== Proteins co-purifying with nuclear-export-tagged α-synuclein-EGFP versus EGFP-NES in human cultured cells ==

Human cultured cells expressed a double-mutant α-synuclein fused to EGFP and carrying a nuclear export signal, which keeps the bait in the cytoplasm. Control cells expressed EGFP with the same export signal. Soluble lysates were pulled down with anti-GFP beads, and co-purifying proteins were identified by label-free mass spectrometry. The study examines α-synuclein as a non-canonical RNA-binding protein whose cytosolic partners, such as the RNA helicase DDX39A, may influence its aggregation into amyloid.

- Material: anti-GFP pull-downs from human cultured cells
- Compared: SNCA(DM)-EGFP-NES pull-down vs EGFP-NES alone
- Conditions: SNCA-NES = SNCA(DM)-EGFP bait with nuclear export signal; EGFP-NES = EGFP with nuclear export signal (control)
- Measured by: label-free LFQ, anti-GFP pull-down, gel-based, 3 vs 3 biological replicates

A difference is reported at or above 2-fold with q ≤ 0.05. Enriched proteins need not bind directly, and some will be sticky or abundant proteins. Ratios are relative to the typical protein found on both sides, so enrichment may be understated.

Of 217 proteins compared, 6 were enriched.

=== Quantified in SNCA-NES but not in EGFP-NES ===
- AZIN1 – Antizyme inhibitor 1 | 3/3 replicates
- PLS3 – Plastin-3 | 3/3 replicates
- PRMT5 – Protein arginine N-methyltransferase 5 | 3/3 replicates
- CLTC – Clathrin heavy chain 1 | 3/3 replicates
- KPNB1 – Importin subunit beta-1 | 3/3 replicates
- TUBG1/TUBG2 – Tubulin gamma-1 chain | 3/3 replicates

Besides α-synuclein itself, proteins found only with the bait include clathrin heavy chain, importin β-1, the arginine methyltransferase PRMT5, plastin-3, antizyme inhibitor 1 and γ-tubulin. Cells were lysed before capture, so some partners may have bound after the compartments were mixed rather than in the cytoplasm of intact cells.